Apaf1 – Apoptotic protease-activating factor 1, Mus musculus [O88879]

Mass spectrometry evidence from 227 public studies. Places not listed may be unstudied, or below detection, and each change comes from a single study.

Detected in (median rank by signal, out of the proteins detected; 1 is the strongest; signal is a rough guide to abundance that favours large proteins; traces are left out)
ileum: no. 550 of 6100 (1 study)
bone marrow inflammatory monocytes: no. 740 of 6700 (1 study)
bone marrow neutrophils: no. 630 of 4000 (3 studies, 450 to 1700)
synovial fluid cells: no. 560 of 3100 (1 study)
lung neutrophils: no. 640 of 4000 (2 studies, 580 to 700)
liver sinusoidal endothelial cells: no. 840 of 6500 (1 study)
distal colon: no. 880 of 6000 (1 study)
proximal colon: no. 920 of 5900 (1 study)
liver endothelial cells: no. 880 of 4100 (1 study)
MH22a cells: no. 1100 of 6300 (1 study)
small intestine: no. 1100 of 6900 (1 study)
B16-F10 cells: no. 1300 of 7400 (1 study)
Th17 cells: no. 1200 of 6000 (1 study)
AML cells: no. 1100 of 5600 (1 study)
Hepa 1-6 cells: no. 1300 of 7800 (1 study)
embryo head: no. 1300 of 7400 (1 study)
podocytes: no. 1400 of 7400 (1 study)
B16 cells: no. 1200 of 5600 (1 study)
spinal cord macrophages: no. 1500 of 8400 (1 study)
gonadal white adipocytes: no. 1400 of 7600 (1 study)
preosteoclasts: no. 1300 of 5600 (1 study)
blood basophils: no. 1100 of 3700 (1 study)
cortical astrocytes: no. 1500 of 6500 (1 study)
lymph node T cells: no. 1600 of 7000 (1 study)
Hoxb8-derived neutrophils: no. 1200 of 3900 (1 study)
bone marrow monocytes: no. 1300 of 4100 (1 study)
skin fibroblasts: no. 1500 of 5400 (1 study)
blood progenitor cells: no. 1900 of 8300 (1 study)
B cells: no. 1800 of 6800 (2 studies, 1300 to 2300)
spermatocytes: no. 1900 of 7000 (1 study)
Th2 cells: no. 2000 of 7200 (2 studies, 1500 to 2500)
activated splenocytes: no. 1800 of 5000 (1 study)
N9 microglia: no. 2000 of 6300 (1 study)
fetal liver HSPCs: no. 1600 of 3800 (1 study)
colon epithelial cells: no. 2200 of 7300 (2 studies, 1700 to 2600)
T cells: no. 2000 of 6100 (3 studies, 1300 to 2900)
blood myeloid cells: no. 2000 of 6000 (1 study)
γδT17 cells: no. 2100 of 6100 (1 study)
leukemia stem cells: no. 2100 of 6100 (2 studies, 1600 to 2600)
lineage-negative bone marrow cells: no. 1800 of 4000 (1 study)
cortical neurons (Mus musculus with West Nile virus): no. 2000 of 4800 (1 study)
bone marrow pro/pre-B cells: no. 1900 of 4200 (1 study)
bone marrow-derived macrophages: no. 2300 of 6200 (7 studies, 540 to 3000)
CD4+ T cells: no. 2500 of 7100 (7 studies, 1600 to 3500)
pericytes: no. 2200 of 5000 (1 study)
bone marrow: no. 2000 of 4400 (4 studies, 1700 to 2500)
natural killer cells: no. 2100 of 4600 (2 studies, 1700 to 2500)
cytotoxic T cells: no. 2500 of 6600 (5 studies, 1700 to 2600)
subcutaneous white adipose tissue: no. 2600 of 6900 (2 studies, 1300 to 4000)
spleen B cells: no. 2500 of 5900 (2 studies, 2300 to 2700)
thymus: no. 2800 of 7800 (3 studies, 1700 to 3000)
iKras PDAC cells: no. 2300 of 5100 (1 study)
MutuDC cells: no. 2600 of 6400 (1 study)
testis: no. 3000 of 8600 (3 studies, 2400 to 5400)
primary neurons: no. 3200 of 9200 (1 study)
preMegE bone marrow progenitors: no. 2200 of 4200 (1 study)
Ba/F3 cells: no. 2400 of 5300 (2 studies, 2100 to 2800)
glomeruli: no. 3300 of 9700 (1 study)
gastruloids: no. 2500 of 5500 (1 study)
neocortex: no. 2500 of 5100 (1 study)
primary myoblasts: no. 2600 of 6000 (1 study)
bEnd.3 cells: no. 2500 of 5300 (2 studies, 2100 to 3000)
activated B cells: no. 3100 of 7800 (2 studies, 2000 to 4100)
naive CD4+ T cells: no. 2300 of 4200 (2 studies, 2100 to 2500)
Paneth cells (Mus musculus with Salmonella enterica): no. 2400 of 4600 (1 study)
activated CD4+ T cells: no. 2400 of 4600 (2 studies, 2400 to 2500)
spleen: no. 3000 of 7000 (10 studies, middle half 2000 to 3600)
spermatogonia: no. 3100 of 7300 (1 study)
cardiac outflow tract: no. 2800 of 6200 (1 study)
Paneth cells: no. 2400 of 4600 (1 study)
preCFU-E bone marrow progenitors: no. 2400 of 4400 (1 study)
jejunum: no. 3200 of 7600 (2 studies, 3200 to 3300)
anterior presomitic mesoderm: no. 3200 of 7500 (1 study)
CD8+ T cells: no. 3100 of 6800 (9 studies, middle half 2400 to 3600)
intestine: no. 2700 of 5300 (2 studies, 1400 to 4000)
posterior presomitic mesoderm: no. 3200 of 7400 (1 study)
bone marrow-derived dendritic cells: no. 2100 of 3200 (1 study)
calvarial osteoblasts: no. 2600 of 4800 (1 study)
somites: no. 3300 of 7500 (1 study)
forearm bone: no. 3000 of 6400 (1 study)
NSC-34 cells: no. 3000 of 6300 (1 study)
colon: no. 3500 of 8200 (4 studies, 3400 to 4000)
Hoxb8-derived macrophages: no. 2800 of 5100 (2 studies, 2700 to 2800)
peritoneal macrophages: no. 3200 of 6800 (1 study)
retinal progenitor cells: no. 2700 of 4700 (1 study)
muscle stem cells: no. 3300 of 6900 (1 study)
LLC cells: no. 2900 of 5500 (1 study)
inhibitory forebrain neurons: no. 2500 of 3800 (1 study)
spleen T cells: no. 2300 of 3300 (1 study)
embryonic stem cells: no. 3400 of 7200 (7 studies, 1900 to 5000)
peritoneal mast cells: no. 2800 of 4700 (1 study)
induced regulatory T cells: no. 2500 of 3800 (1 study)
lung: no. 3300 of 6500 (12 studies, middle half 2700 to 4000)
peritoneal exudate cells: no. 2800 of 4700 (1 study)
BV-2 cells: no. 3500 of 7100 (2 studies, 3400 to 3600)
pelvis: no. 3200 of 6100 (1 study)
alveolar macrophages: no. 2600 of 4000 (1 study)
marginal zone B cells: no. 2900 of 4900 (1 study)
splenic marginal zone B cells: no. 2900 of 4900 (1 study)
embryonic fibroblasts: no. 3400 of 6700 (15 studies, middle half 3000 to 4500)
colon epithelium (Mus musculus with Citrobacter rodentium): no. 3300 of 6300 (1 study)
small intestine epithelium: no. 3000 of 4900 (1 study)
Hoxb8 progenitor cells: no. 2900 of 4800 (1 study)
lung fibroblasts: no. 3600 of 7100 (1 study)
colon (Mus musculus with Citrobacter rodentium): no. 3000 of 4700 (1 study)
cortical neurons: no. 3400 of 6200 (4 studies, 1900 to 4200)
heart: no. 2900 of 4500 (1 study)
femur: no. 3500 of 6200 (1 study)
IMG microglial cells: no. 3900 of 7700 (2 studies, 3800 to 4000)
RAW264.7 cells: no. 3500 of 6200 (1 study)
fibroblasts: no. 4000 of 7900 (1 study)
hematopoietic progenitor cells: no. 3600 of 6600 (1 study)
immortalized bone marrow-derived macrophages: no. 3200 of 5100 (3 studies, 1900 to 3400)
microglia: no. 3800 of 7400 (3 studies, 3400 to 5900)
lung tumor: no. 3300 of 5500 (1 study)
calvaria: no. 3100 of 4600 (1 study)
spinal cord neural stem cells: no. 3300 of 5400 (1 study)
naive CD8+ T cells: no. 3200 of 4700 (2 studies, 2900 to 3400)
embryonic cerebral cortex: no. 3600 of 6200 (2 studies, 3600 to 3700)
head: no. 3500 of 5800 (1 study)
ovary: no. 4000 of 6900 (2 studies, 3300 to 4700)
C2C12 cells: no. 4200 of 7200 (1 study)
cancer-associated fibroblasts: no. 3700 of 5500 (1 study)
MIN6 cells: no. 4600 of 8300 (1 study)
tenocytes: no. 4000 of 6200 (1 study)
spinal cord stem cell cultures: no. 4400 of 7700 (1 study)
neuroblastoma tumor: no. 4600 of 8200 (2 studies, 4200 to 5000)
J774A.1 cells: no. 3900 of 5900 (1 study)
pancreatic epithelial cells: no. 3700 of 5400 (1 study)
liver: no. 4300 of 7100 (13 studies, middle half 2600 to 4700)
cultured microglia: no. 4400 of 7000 (1 study)
NIH-3T3 cells: no. 4300 of 6800 (3 studies, 1900 to 4500)
brown adipose tissue: no. 4200 of 6300 (2 studies, 3000 to 5500)
pluripotent stem cells: no. 4500 of 7000 (1 study)
visceral adipose tissue: no. 5000 of 8700 (1 study)
splenic red pulp macrophages: no. 4400 of 6400 (1 study)
mast cells: no. 4500 of 6600 (1 study)
intestinal epithelial cells: no. 4700 of 7300 (1 study)
kidney glomerulus: no. 5300 of 8800 (1 study)
round spermatids: no. 4800 of 7000 (1 study)
large intestine: no. 4900 of 7300 (1 study)
subcutaneous adipose tissue: no. 5300 of 8700 (1 study)
kidney: no. 5300 of 8200 (3 studies, 4400 to 6400)
pancreas: no. 5200 of 7900 (1 study)
striatum: no. 5700 of 8800 (1 study)
thoracic aorta: no. 5400 of 7900 (1 study)
brain: no. 6700 of 9900 (1 study)

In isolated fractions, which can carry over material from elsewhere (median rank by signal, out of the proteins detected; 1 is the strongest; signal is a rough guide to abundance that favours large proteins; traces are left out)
bone marrow neutrophils, neutrophil extracellular traps: no. 780 of 4600 (1 study)
MH-S cells, extracellular vesicles: no. 860 of 4300 (1 study)
bone marrow neutrophils, neutrophil extracellular traps (Mus musculus with SFTS virus): no. 990 of 4200 (1 study)
bone marrow, cytoplasm: no. 1500 of 7300 (1 study)

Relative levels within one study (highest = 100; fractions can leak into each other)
BV-2 cells 100, cultured microglia 45, microglia 22
bone marrow 100, spleen 82, lung 48, small intestine 44, down to gonadal adipose tissue 20
fractions of neural stem cells: cytosol 100, whole 44, nucleus 11

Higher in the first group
TLR9 ligand added vs none, in wild-type B cells stimulated with anti-IgM and anti-CD40 [splenic CD23+ B cells from mice, purified and stimulated in vitro]: 1.3× (n=4)
TLR9 ligand added vs none, in Rock1 knockout B cells stimulated with anti-IgM and anti-CD40 [splenic CD23+ B cells from mice, purified and stimulated in vitro]: 1.5× (n=4)
quizartinib (24 h) vs untreated [mouse Ba/F3 cells expressing FLT3-ITD with the insertion in the juxtamembrane domain]: 1.7× (n=4)
PD0325901 only (CHIR99021 withdrawn) for 3 days vs 2iL [mouse E14Tg2a embryonic stem cells]: 1.8× (n=3)
medium from Atg7 knockout adipocytes vs medium from wild type adipocytes, both on high-fat diet [medium conditioned for 24 h by gonadal white adipose tissue adipocytes from high-fat-diet-fed mice]: 1.8× (n=4)
day 4 neutrophils vs day 0 progenitors, control cells [neutrophils differentiated from mouse Hoxb8 cells for 4 days vs mouse Hoxb8 cell-derived progenitors, before differentiation]: 4.3× (n=3)
CDAHFD vs regular chow [liver of mice]: 1.7× (n=6)
CCl4 vs olive oil control [liver of male C57BL/6 mice]: 1.3× (n=3)
hepatocyte Tsc1 knockout with RagA GTP vs wild type [livers of adult female mice after 24 h fasting]: 1.4× (n=4)
hepatocyte-specific Atg7 knockout vs control [cytoplasmic fraction of livers from 3-month-old C57BL/6 mice]: 2.4×
postnatal day 5 vs day 2 [oocytes isolated from mouse ovaries]: 2.4× (n=6)
cerulein-induced acute pancreatitis vs sham [pancreas of mice]: 1.6× (n=6)
imiquimod with vehicle gel vs vehicle gel only [back skin of adult mice]: 1.6× (n=6)

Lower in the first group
LPS + IL-4 stimulation vs naive [primary B cells from mouse lymph nodes, activated in culture]: 2.9× (n=3)
activated vs naive [primary B cells from mouse lymph nodes]: 4.3× (n=3)
LPS and IL-4 (24 h) vs naive [CD19+ B cells sorted from lymph nodes of adult C57BL/6 mice]: 2.4× (n=3)
anti-CD40 (40 h) vs naive [B cells purified from lymph nodes of adult C57BL/6 mice]: 1.7× (n=3)
anti-CD40 + IL-4 (40 h) vs naive [B cells purified from lymph nodes of adult C57BL/6 mice]: 1.5× (n=3)
anti-IgM (40 h) vs naive [B cells purified from lymph nodes of adult C57BL/6 mice]: 3.2× (n=3)
anti-IgM + anti-CD40 (40 h) vs naive [B cells purified from lymph nodes of adult C57BL/6 mice]: 3.3× (n=3); this study has 2 more such comparisons
Igf2 GGCT motif deletion vs wild type [C2C12 mouse myoblast cell lysates]: 2×
Acly shRNA knockdown vs control [mouse C3H10T1/2 cells]: 1.6× (n=3)
4 weeks vs 1 week of age [kidney of C57BL/6J mice]: 3.8× (n=10)
advanced NASH (fibrotic) vs normal [liver of mice]: 2.7× (n=8)
Ube2h conditional knockout (Vav1-Cre) vs wild type [sorted blood reticulocytes of mice]: 1.4× (n=3)
zygotene vs leptotene spermatocytes [sorted male germ cells from mouse testis]: 1.7× (n=3)
early diplotene vs late pachytene spermatocytes [sorted male germ cells from mouse testis]: 3.6× (n=3)
cold (5 °C) vs thermoneutral (30 °C), 3 weeks [subcutaneous white adipose tissue of male C57BL/6J mice]: 1.6× (n=5)

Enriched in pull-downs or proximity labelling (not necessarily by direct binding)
LysoTag lysosome IP vs mock IP, VPS35 D620N [anti-HA pull-downs from immortalized mouse embryonic fibroblasts]: quantified only in D620N lysosome IP (n=6)

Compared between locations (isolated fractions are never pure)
nucleus vs whole cell input [mouse neural stem cells]: 4× lower (n=4)
nucleus vs cytosol [mouse neural stem cells]: 8.7× lower (n=4)